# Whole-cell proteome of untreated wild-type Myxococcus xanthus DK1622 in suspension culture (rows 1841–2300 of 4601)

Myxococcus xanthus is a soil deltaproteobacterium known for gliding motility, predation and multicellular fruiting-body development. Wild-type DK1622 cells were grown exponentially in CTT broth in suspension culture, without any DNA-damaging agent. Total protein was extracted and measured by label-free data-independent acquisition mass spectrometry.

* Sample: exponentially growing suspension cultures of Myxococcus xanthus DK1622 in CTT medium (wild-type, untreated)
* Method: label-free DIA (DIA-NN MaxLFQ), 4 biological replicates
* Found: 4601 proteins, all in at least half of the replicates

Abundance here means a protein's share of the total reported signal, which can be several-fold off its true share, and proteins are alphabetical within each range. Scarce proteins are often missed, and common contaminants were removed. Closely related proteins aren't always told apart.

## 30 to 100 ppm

| symbol | name |
| --- | --- |
| agmI | Adventurous gliding motility protein AgmI |
| agmR | Anion-transporting ATPase |
| argF | Ornithine carbamoyltransferase |
| batB | BatB protein |
| bioF | 8-amino-7-oxononanoate synthase |
| cheB3 | Protein-glutamate methylesterase/protein-glutamine glutaminase 3 |
| coaA | Pantothenate kinase |
| coaX | Type III pantothenate kinase |
| cobB | NAD-dependent protein deacylase |
| cutA | Divalent ion tolerance protein |
| cydB | Cytochrome d ubiquinol oxidase, subunit II |
| cysH | Phosphoadenosine phosphosulfate reductase |
| dbpA | ATP-independent RNA helicase DbpA |
| dbsD | Thiol:disulfide interchange protein DsbD |
| difB | DifB protein |
| difC | Fibril biogenesis regulator DifC |
| difE | Histidine kinase |
| dnaA | Chromosomal replication initiator protein DnaA |
| dnaB | Replicative DNA helicase |
| dnaG | DNA primase |
| dusA | tRNA-dihydrouridine synthase |
| dxs | 1-deoxy-D-xylulose-5-phosphate synthase |
| fadJ | Fatty oxidation complex, alpha subunit |
| fni | Isopentenyl-diphosphate delta-isomerase |
| folA | Dihydrofolate reductase |
| gatA | Glutamyl-tRNA(Gln) amidotransferase subunit A |
| ggt | Gamma-glutamyltransferase |
| glcK | Glucokinase |
| glpD | Glycerol-3-phosphate dehydrogenase |
| gspC | General secretion pathway protein C |
| gspF | General secretion pathway protein F |
| gutQ | GutQ protein |
| hemG | Protoporphyrinogen oxidase |
| hisD | Histidinol dehydrogenase |
| hisF | Imidazole glycerol phosphate synthase subunit HisF |
| hisH | Imidazole glycerol phosphate synthase subunit HisH |
| holB | DNA polymerase III, delta' subunit |
| ihfA | Integration host factor subunit alpha |
| iorA | Isoquinoline 1-oxidoreductase, alpha subunit |
| iorB | Isoquinoline 1-oxidoreductase, beta subunit |
| kapC | Serine/threonine kinase associate protein KapC |
| lexA | LexA repressor |
| lspA | Lipoprotein signal peptidase |
| menC | o-succinylbenzoate synthase |
| miaE | tRNA-(MS[2]IO[6]A)-hydroxylase |
| moaC | Molybdenum cofactor biosynthesis protein C |
| mrpA | Sensor histidine kinase MrpA |
| mtnA | Methylthioribose-1-phosphate isomerase |
| murI | Glutamate racemase |
| mutL | DNA mismatch repair protein MutL |
| mutM | Formamidopyrimidine-DNA glycosylase |
| MXAN_0010 | CapA family protein |
| MXAN_0018 | Serine/threonine kinase family protein |
| MXAN_0021 | Tetratricopeptide repeat protein |
| MXAN_0029 | PilZ domain-containing protein |
| MXAN_0055 | Phosphatidate phosphatase APP1 catalytic domain-containing protein |
| MXAN_0072 | Thioesterase family domain protein |
| MXAN_0086 | Uncharacterized protein |
| MXAN_0091 | Efflux transporter, HAE1 family, MFP subunit |
| MXAN_0112 | Acetyltransferase, GNAT family |
| MXAN_0120 | Uncharacterized protein |
| MXAN_0133 | SGNH/GDSL hydrolase family protein |
| MXAN_0201 | Hydrolase, alpha/beta fold family |
| MXAN_0215 | Putative 3-oxoacyl-(Acyl-carrier-protein) synthase |
| MXAN_0262 | Acetyltransferase, GNAT family |
| MXAN_0288 | von Willebrand factor type A domain protein |
| MXAN_0296 | Peptidase, S1C (Protease Do) subfamily |
| MXAN_0309 | ATPase, AAA family |
| MXAN_0331 | 2-oxoadipate dioxygenase/decarboxylase |
| MXAN_0343 | TIGR02265 family protein |
| MXAN_0360 | Type 4 pilus biogenesis operon protein |
| MXAN_0361 | Type 4 pilus biogenesis operon protein |
| MXAN_0377 | Uncharacterized protein |
| MXAN_0441 | Putative membrane protein |
| MXAN_0459 | Histidine kinase |
| MXAN_0517 | Acetyltransferase, GNAT family |
| MXAN_0519 | Putative restriction endonuclease domain-containing protein |
| MXAN_0552 | Serine/threonine kinase family protein |
| MXAN_0564 | ATP-grasp domain-containing protein |
| MXAN_0607 | Aldehyde dehydrogenase family protein |
| MXAN_0622 | ABC transporter, ATP-binding protein |
| MXAN_0626 | Aldehyde dehydrogenase |
| MXAN_0640 | DUF924 domain-containing protein |
| MXAN_0656 | Uncharacterized protein |
| MXAN_0667 | Efflux transporter, AcrB/AcrD/AcrF family, inner membrane component |
| MXAN_0675 | Activator of Hsp90 ATPase homologue 1/2-like C-terminal domain-containing protein |
| MXAN_0680 | DGPF domain protein |
| MXAN_0709 | non-specific serine/threonine protein kinase |
| MXAN_0737 | Putative RNA polymerase-associated protein RapA |
| MXAN_0745 | Uncharacterized protein |
| MXAN_0753 | Oxidoreductase, NAD-binding |
| MXAN_0756 | Putative lipoprotein |
| MXAN_0772 | Iron ABC transporter, ATP-binding protein |
| MXAN_0774 | Oxidoreductase, short chain dehydrogenase/reductase family |
| MXAN_0775 | Putative membrane protein |
| MXAN_0793 | Putative lipoprotein |
| MXAN_0804 | Uncharacterized protein |
| MXAN_0847 | Immunity MXAN-0049 protein domain-containing protein |
| MXAN_0880 | PEGA domain-containing protein |
| MXAN_0886 | Metal dependent amidohydrolase |
| MXAN_0946 | JmjC domain protein |
| MXAN_0949 | AMP-binding protein |
| MXAN_0957 | DUF3137 domain-containing protein |
| MXAN_0976 | Putative lipoprotein |
| MXAN_1031 | Glycosyl transferase, group 1 |
| MXAN_1087 | Response regulator |
| MXAN_1098 | Oxidoreductase, aldo/keto reductase family |
| MXAN_1099 | Uncharacterized protein |
| MXAN_1106 | PT repeat/DnaJ domain/tetratricopeptide repeat protein |
| MXAN_1157 | SUF system FeS assembly protein, NifU family |
| MXAN_1163 | Serine/threonine protein kinase |
| MXAN_1171 | Oxidoreductase, short chain dehydrogenase/reductase family |
| MXAN_1181 | DUF4178 domain-containing protein |
| MXAN_1237 | Acetyltransferase, GNAT family |
| MXAN_1243 | Lipoprotein |
| MXAN_1262 | Receptor family ligand-binding protein |
| MXAN_1267 | N-acetyltransferase domain-containing protein |
| MXAN_1288 | Carbamoyltransferase family protein |
| MXAN_1301 | CBS/transporter associated domain protein |
| MXAN_1327 | Tetratricopeptide repeat protein |
| MXAN_1330 | FHA domain protein |
| MXAN_1343 | Putative lipoprotein |
| MXAN_1345 | Sigma-54 dependent transcriptional regulator, Fis family |
| MXAN_1355 | Uncharacterized protein |
| MXAN_1375 | Hydrolase, alpha/beta fold family |
| MXAN_1377 | ABC transporter, ATP-binding protein |
| MXAN_1400 | Putative 3-dehydroquinate dehydratase |
| MXAN_1418 | Uncharacterized protein |
| MXAN_1420 | Peptidase M3 |
| MXAN_1421 | Pseudouridine synthase |
| MXAN_1438 | CinA-like protein |
| MXAN_1479 | Metallo-beta-lactamase family protein |
| MXAN_1531 | NAD-dependent epimerase/dehydratase domain-containing protein |
| MXAN_1535 | Membrane protein, TerC family |
| MXAN_1549 | Putative membrane protein |
| MXAN_1560 | Aminotransferase, class I |
| MXAN_1569 | Putative cytochrome c |
| MXAN_1578 | Metallo-beta-lactamase family protein |
| MXAN_1591 | Helicase HerA central domain-containing protein |
| MXAN_1603 | Putative non-ribosomal peptide synthetase |
| MXAN_1604 | Putative permease |
| MXAN_1632 | Right handed beta helix domain-containing protein |
| MXAN_1672 | Lipoprotein |
| MXAN_1684 | YdhG-like domain-containing protein |
| MXAN_1698 | Putative aminoglycoside-3'-adenylyltransferase |
| MXAN_1732 | Conserved domain protein |
| MXAN_1805 | Uncharacterized protein |
| MXAN_1808 | Putative restriction/modification enzyme |
| MXAN_1910 | LD-carboxypeptidase family protein |
| MXAN_1915 | Polysaccharide biosynthesis/export protein |
| MXAN_1947 | Putative UDP-glucose 4-epimerase |
| MXAN_1969 | Patatin-like phospholipase family protein |
| MXAN_1981 | Lipoprotein |
| MXAN_1992 | DNA helicase |
| MXAN_2000 | Tetratricopeptide repeat protein |
| MXAN_2050 | Response regulator |
| MXAN_2062 | LysM domain protein |
| MXAN_2078 | ABC transporter substrate-binding protein |
| MXAN_2097 | Beta-ketoacyl synthase N-terminal domain-containing protein |
| MXAN_2139 | CENP-V/GFA domain-containing protein |
| MXAN_2154 | NADP oxidoreductase, coenzyme F420-dependent |
| MXAN_2180 | NADP oxidoreductase, coenzyme F420-dependent |
| MXAN_2205 | Uncharacterized protein |
| MXAN_2219 | Shikimate kinase |
| MXAN_2245 | Methyltransferase type 12 domain-containing protein |
| MXAN_2256 | Putative thioredoxin |
| MXAN_2257 | FHA domain protein |
| MXAN_2270 | Lipoprotein |
| MXAN_2274 | TRAP transporter solute receptor, TAXI family |
| MXAN_2289 | Peptidase, M20E (Gly-X carboxypeptidase) subfamily |
| MXAN_2314 | Oxidoreductase, zinc-binding dehydrogenase family |
| MXAN_2329 | Acetyltransferase, GNAT family |
| MXAN_2379 | Acyl-CoA oxidase/dehydrogenase middle domain-containing protein |
| MXAN_2400 | DUF2381 family protein |
| MXAN_2405 | Oligopeptide transporter, OPT family |
| MXAN_2415 | Pseudouridine synthase |
| MXAN_2416 | RNA methyltransferase, TrmH family |
| MXAN_2434 | Uncharacterized protein |
| MXAN_2437 | RNA polymerase sigma factor, FliA/WhiG/SigD family |
| MXAN_2438 | Type III secretion apparatus protein, YscI/HrpB family |
| MXAN_2442 | ATPase, FliI/YscN family |
| MXAN_2446 | Flagellar biosynthesis protein FliO |
| MXAN_2453 | Type III secretion low calcium response chaperone LcrH/SycD |
| MXAN_2463 | Type III secretion protein LcrD/AscV |
| MXAN_2522 | Uncharacterized protein |
| MXAN_2561 | Fibronectin type III domain protein |
| MXAN_2585 | Uncharacterized protein |
| MXAN_2586 | Serine/threonine protein kinase |
| MXAN_2592 | Glycerophosphoryl diester phosphodiesterase family protein |
| MXAN_2631 | Peptidase, M28 (Aminopeptidase S) family |
| MXAN_2642 | dTTP/UTP pyrophosphatase |
| MXAN_2671 | Response regulator |
| MXAN_2693 | PatA-like N-terminal domain-containing protein |
| MXAN_2716 | Conserved domain protein |
| MXAN_2782 | Uncharacterized protein |
| MXAN_2788 | Rieske 2Fe-2S domain protein |
| MXAN_2798 | Polyketide/non-ribosomal peptide synthetase |
| MXAN_2799 | Mechanosensitive ion channel/cyclic nucleotide-binding domain protein |
| MXAN_2805 | PBS lyase HEAT-like repeat protein |
| MXAN_2837 | Putative lipoprotein |
| MXAN_2857 | Putative lantibiotic modification protein |
| MXAN_2866 | Putative lipoprotein |
| MXAN_2879 | Putative xylulokinase |
| MXAN_2891 | WGR domain protein |
| MXAN_2896 | FtsH ternary system domain-containing protein |
| MXAN_2898 | ATP-dependent metalloprotease, FtsH family |
| MXAN_2986 | ATPase AAA-type core domain-containing protein |
| MXAN_2992 | Glycosyl transferase, group 1 |
| MXAN_3005 | Biopolymer transporter ExbD |
| MXAN_3048 | Acyl-CoA dehydrogenase |
| MXAN_3059 | Uncharacterized protein |
| MXAN_3124 | Alanine racemase domain protein |
| MXAN_3130 | Putative D-alanyl-D-alanine carboxypeptidase/D-alanyl-D-alanine-endopeptidase |
| MXAN_3131 | Recombination-associated protein RdgC |
| MXAN_3191 | DAGKc domain-containing protein |
| MXAN_3195 | ATPase, AAA family |
| MXAN_3202 | Serine/threonine protein kinase |
| MXAN_3223 | EVE domain-containing protein |
| MXAN_3283 | DUF676 domain-containing protein |
| MXAN_3328 | Uncharacterized protein |
| MXAN_3330 | 1-acyl-sn-glycerol-3-phosphate acyltransferase |
| MXAN_3339 | ABC transporter, ATP-binding protein |
| MXAN_3342 | Transcription factor zinc-finger domain-containing protein |
| MXAN_3344 | Transglycosylase SLT domain protein |
| MXAN_3361 | ATPase, AAA family |
| MXAN_3381 | Sigma-54 dependent transcriptional regulator, Fis family |
| MXAN_3384 | Putative methyltransferase |
| MXAN_3387 | Uncharacterized protein |
| MXAN_3390 | Fatty acid desaturase family protein |
| MXAN_3439 | Acetyltransferase, GNAT family |
| MXAN_3448 | Putative lipoprotein |
| MXAN_3471 | Putative lipoprotein |
| MXAN_3518 | Putative long-chain-fatty-acid--CoA ligase |
| MXAN_3533 | FAD-binding monooxygenase, PheA/TfdB family |
| MXAN_3546 | UPF0109 protein MXAN_3546 |
| MXAN_3569 | O-methyltransferase |
| MXAN_3579 | Putative lipoprotein |
| MXAN_3583 | M3 family oligoendopeptidase |
| MXAN_3605 | Response regulator |
| MXAN_3619 | Polyketide synthase type I |
| MXAN_3668 | Methyl accepting chemotaxis protein |
| MXAN_3687 | Pentapeptide repeat domain protein |
| MXAN_3697 | Polymerase/histidinol phosphatase N-terminal domain-containing protein |
| MXAN_3705 | GAF domain/GGDEF domain protein |
| MXAN_3718 | ABC transporter, ATP-binding protein |
| MXAN_3738 | Response regulator |
| MXAN_3740 | Uncharacterized protein |
| MXAN_3782 | Cyclic nucleotide-binding domain protein |
| MXAN_3835 | Putative lipoprotein |
| MXAN_3853 | DUF4440 domain-containing protein |
| MXAN_3955 | Serine/threonine protein kinase |
| MXAN_3956 | Putative adenylate cyclase |
| MXAN_3972 | Hydrolase, alpha/beta fold family |
| MXAN_3978 | Putative acyl-CoA dehydrogenase |
| MXAN_3986 | ABC transporter, ATP-binding protein |
| MXAN_3989 | Uncharacterized protein |
| MXAN_4002 | Nonribosomal peptide synthetase |
| MXAN_4006 | Peptidase, S1C (Protease Do) subfamily |
| MXAN_4011 | Uncharacterized protein |
| MXAN_4023 | Uncharacterized protein |
| MXAN_4025 | Outer membrane protein beta-barrel domain-containing protein |
| MXAN_4034 | Transglycosylase SLT domain protein |
| MXAN_4062 | Leucine-rich repeat domain protein |
| MXAN_4066 | Molybdopterin biosynthesis protein |
| MXAN_4072 | DNA-binding response regulator, LuxR family |
| MXAN_4084 | Cyclic nucleotide-binding domain protein |
| MXAN_4099 | DUF4177 domain-containing protein |
| MXAN_4101 | Uncharacterized protein |
| MXAN_4189 | Tetratricopeptide repeat protein |
| MXAN_4206 | Oxidoreductase, short chain dehydrogenase/reductase family |
| MXAN_4220 | Uncharacterized protein |
| MXAN_4223 | Putative histidinol-phosphate phosphatase |
| MXAN_4303 | Type I phosphodiesterase/nucleotide pyrophosphatase family protein |
| MXAN_4304 | Acyl-CoA dehydrogenase |
| MXAN_4344 | Putative lipoprotein |
| MXAN_4349 | YjeF-like protein |
| MXAN_4355 | YceI-like family protein |
| MXAN_4365 | Transporter, outer membrane receptor (OMR) family |
| MXAN_4370 | NAD dependent epimerase/dehydratase family protein |
| MXAN_4432 | Putative response regulator/sensor histidine kinase |
| MXAN_4437 | Glyoxalase family protein |
| MXAN_4457 | Type I phosphodiesterase/nucleotide pyrophosphatase family protein |
| MXAN_4525 | Non-ribosomal peptide synthase MxaA |
| MXAN_4529 | Polyketide synthase type I |
| MXAN_4531 | Phytanoyl-CoA dioxygenase |
| MXAN_4557 | Serine/threonine kinase family protein |
| MXAN_4570 | Uncharacterized protein |
| MXAN_4576 | Acetyltransferase, GNAT family |
| MXAN_4593 | Serine hydroxymethyltransferase-like domain-containing protein |
| MXAN_4601 | Non-ribosomal peptide synthase |
| MXAN_4615 | Uncharacterized protein |
| MXAN_4627 | TPR domain protein |
| MXAN_4677 | Uncharacterized protein |
| MXAN_4683 | DAGKc domain-containing protein |
| MXAN_4713 | Putative lipopolysaccharide core biosynthesis mannosyltransferase |
| MXAN_4723 | LpxI family protein |
| MXAN_4730 | Lipoprotein releasing system, transmembrane protein, LolC/E family |
| MXAN_4735 | Putative membrane protein |
| MXAN_4737 | HDIG domain protein |
| MXAN_4795 | CBS/transporter associated domain protein |
| MXAN_4804 | Type VI secretion protein IcmF |
| MXAN_4814 | Putative lipoprotein |
| MXAN_4877 | Aspartokinase |
| MXAN_4904 | Tetratricopeptide repeat protein |
| MXAN_4974 | Probable transcriptional regulatory protein MXAN_4974 |
| MXAN_4976 | Outer membrane protein beta-barrel domain-containing protein |
| MXAN_5029 | Transcriptional regulator, MarR family |
| MXAN_5048 | Sigma-54 dependent transcriptional regulator, Fis family |
| MXAN_5053 | Response regulator/GGDEF/GAF domain protein |
| MXAN_5093 | Spermidine synthase |
| MXAN_5109 | DUF1611 domain-containing protein |
| MXAN_5118 | Amidohydrolase domain protein |
| MXAN_5140 | 5'-nucleotidase |
| MXAN_5163 | Putative deoxyguanosinetriphosphate triphosphohydrolase |
| MXAN_5167 | Efflux ABC transporter, permease/ATP-binding protein |
| MXAN_5174 | Metallo-beta-lactamase domain-containing protein |
| MXAN_5214 | Peptidase M14 domain-containing protein |
| MXAN_5245 | RNA polymerase sigma factor 70 region 4 type 2 domain-containing protein |
| MXAN_5252 | GST N-terminal domain-containing protein |
| MXAN_5255 | YCII-related domain-containing protein |
| MXAN_5290 | Putative lipoprotein |
| MXAN_5307 | Bacteriocin-protection protein |
| MXAN_5324 | Uncharacterized protein |
| MXAN_5325 | 5`-nucleotidase family protein |
| MXAN_5330 | NADAR domain-containing protein |
| MXAN_5333 | Glycosyl transferase, group 1 |
| MXAN_5348 | M23 peptidase domain protein |
| MXAN_5359 | Metallo-beta-lactamase family protein |
| MXAN_5372 | Fatty oxidation complex, beta subunit |
| MXAN_5411 | DGPF domain protein |
| MXAN_5455 | TP-1001-like C-terminal domain-containing protein |
| MXAN_5465 | Acetyltransferase, GNAT family |
| MXAN_5478 | LysM domain protein |
| MXAN_5507 | Uncharacterized protein |
| MXAN_5566 | FxsA-like protein |
| MXAN_5573 | Rhs element Vgr family protein |
| MXAN_5574 | Nicotinamidase |
| MXAN_5578 | 1-acyl-sn-glycerol-3-phosphate acyltransferase |
| MXAN_5616 | Acyl-CoA dehydrogenase |
| MXAN_5660 | Putative batD protein |
| MXAN_5664 | MxaA protein |
| MXAN_5740 | Glycosyl transferase, group 2 |
| MXAN_5749 | Uncharacterized protein |
| MXAN_5773 | Putative lipoprotein |
| MXAN_5796 | HAMP domain protein |
| MXAN_5798 | Uncharacterized protein |
| MXAN_5803 | Putative lipoprotein |
| MXAN_5815 | Putative sporulation initiation inhibitor protein |
| MXAN_5817 | Anion-transporting ATPase family protein |
| MXAN_5824 | Putative membrane protein |
| MXAN_5827 | Stress response protein |
| MXAN_5837 | Bacterial Ig-like domain (Group 1)/fibronectin type III domain protein |
| MXAN_5840 | Prephenate dehydrogenase/chorismate mutase |
| MXAN_5848 | Putative lipoprotein |
| MXAN_5853 | Sigma-54 dependent DNA-binding response regulator |
| MXAN_5864 | Putative membrane protein |
| MXAN_5892 | Aldose 1-epimerase family protein |
| MXAN_5896 | Oxidoreductase, short chain dehydrogenase/reductase family |
| MXAN_5912 | Pseudouridine synthase |
| MXAN_5946 | Cytochrome c family protein/iron permease, FTR1 family |
| MXAN_5974 | Hydrolase, alpha/beta fold family |
| MXAN_6020 | Methyltransferase domain-containing protein |
| MXAN_6023 | Uncharacterized protein |
| MXAN_6045 | Putative lipoprotein |
| MXAN_6085 | Photosynthetic protein synthase I |
| MXAN_6152 | Uncharacterized protein |
| MXAN_6194 | Bacillithiol biosynthesis deacetylase BshB1 |
| MXAN_6195 | Glycosyl transferase, group 1 family protein |
| MXAN_6203 | Dihydrodipicolinate synthase family protein |
| MXAN_6213 | Delta-60 repeat domain-containing protein |
| MXAN_6226 | Cytochrome B |
| MXAN_6314 | YdjC-like protein |
| MXAN_6333 | Uncharacterized protein |
| MXAN_6361 | STAS/SEC14 domain-containing protein |
| MXAN_6421 | Putative lipoprotein |
| MXAN_6424 | Acetyltransferase, GNAT family |
| MXAN_6489 | Iron-sulfur cluster-binding protein, Rieske family |
| MXAN_6534 | PTS system, mannose/fructose/sorbose family, IIB component |
| MXAN_6536 | Antioxidant, AhpC/Tsa family |
| MXAN_6541 | NAD+ kinase |
| MXAN_6571 | FHA/GAF domain protein |
| MXAN_6576 | Iron-binding protein |
| MXAN_6579 | Putative TonB-dependent receptor |
| MXAN_6595 | TPR domain protein |
| MXAN_6619 | non-specific serine/threonine protein kinase |
| MXAN_6628 | Putative O-methyltransferase |
| MXAN_6656 | RNA 2',3'-cyclic phosphodiesterase |
| MXAN_6661 | Putative branched-chain amino acid ABC transporter, ATP-binding protein |
| MXAN_6670 | Uncharacterized protein |
| MXAN_6689 | Putative nickel insertion protein |
| MXAN_6690 | Circadian phase modifier CpmA-like protein |
| MXAN_6705 | Twitching motility protein |
| MXAN_6718 | Uncharacterized protein |
| MXAN_6731 | Dihydrodipicolinate synthase family protein |
| MXAN_6790 | GST N-terminal domain-containing protein |
| MXAN_6823 | Phosphoenolpyruvate kinase |
| MXAN_6825 | DUF2804 domain-containing protein |
| MXAN_6826 | Putative sodium ABC transporter, permease protein |
| MXAN_6828 | Hydrolase, alpha/beta fold family |
| MXAN_6831 | Putative lipoprotein |
| MXAN_6863 | General secretion protein E N-terminal domain protein |
| MXAN_6889 | Transcriptional regulator, LuxR family |
| MXAN_6890 | Calcineurin-like phosphoesterase domain-containing protein |
| MXAN_6903 | Amidinotransferase family protein |
| MXAN_6909 | Putative 3-oxoacyl-(Acyl-carrier-protein) reductase |
| MXAN_6910 | Uncharacterized protein |
| MXAN_6982 | Methyltransferase domain-containing protein |
| MXAN_6988 | Acetyl-CoA acetyltransferase family protein |
| MXAN_7004 | Uncharacterized protein |
| MXAN_7011 | AAA+ ATPase domain-containing protein |
| MXAN_7069 | Thioesterase family protein |
| MXAN_7107 | SCP-like family protein |
| MXAN_7148 | Putative long-chain fatty acid--CoA ligase |
| MXAN_7149 | non-specific serine/threonine protein kinase |
| MXAN_7164 | Universal stress family protein |
| MXAN_7178 | Response regulator |
| MXAN_7198 | Peptidase M64 N-terminal domain-containing protein |
| MXAN_7309 | HEAT repeat domain-containing protein |
| MXAN_7366 | Putative lipoprotein |
| MXAN_7389 | Uncharacterized protein |
| MXAN_7409 | DUF3817 domain-containing protein |
| MXAN_7445 | Glycosyl transferase, group 1 family protein |
| MXAN_7449 | Serine acetyltransferase |
| MXAN_7463 | Putative alanine dehydrogenase |
| MXAN_7508 | R3H domain-containing protein |
| MXAN_7516 | Uncharacterized protein |
| nadK | NAD kinase |
| natA | Sodium ABC tranporter ATP-binding protein NatA |
| nbaC | 3-hydroxyanthranilate 3,4-dioxygenase |
| nla19 | Sigma-54 dependent DNA-binding response regulator Nla19 |
| nla6 | Sigma-54 dependent DNA-binding reponse regulator Nla6 |
| panC | Pantothenate synthetase |
| parA | Chromosome partitioning protein ParA |
| pheA | Chorismate mutase/prephenate dehydratase |
| phoU | Phosphate-specific transport system accessory protein PhoU |
| pilG | PilG |
| pilR | Pilin regulatory protein PilR |
| pkn9 | Serine/threonine protein kinase Pkn9 |
| pstS | Phosphate ABC transporter, periplasmic phosphate-binding protein |
| pth | Peptidyl-tRNA hydrolase |
| purN | Phosphoribosylglycinamide formyltransferase |
| queE | 7-carboxy-7-deazaguanine synthase |
| recF | DNA replication and repair protein RecF |
| recR | Recombination protein RecR |
| ribH | 6,7-dimethyl-8-ribityllumazine synthase |
| rnc | Ribonuclease 3 |
| rnpA | Ribonuclease P protein component |
| ruvA | Holliday junction branch migration complex subunit RuvA |
| sigE | RNA polymerase sigma factor |
| smc | Chromosome partition protein Smc |
| sufB | FeS assembly protein SufB |
| sufS | Cysteine desulfurase |
| suhB | Inositol-1-monophosphatase |
| thiE | Thiamine-phosphate synthase |
| thrC | Threonine synthase |
| treS | Trehalose synthase |
| trpC | Indole-3-glycerol phosphate synthase |
| ttcA | tRNA-cytidine(32) 2-sulfurtransferase |
| uvrA | UvrABC system protein A |
| xseA | Exodeoxyribonuclease 7 large subunit |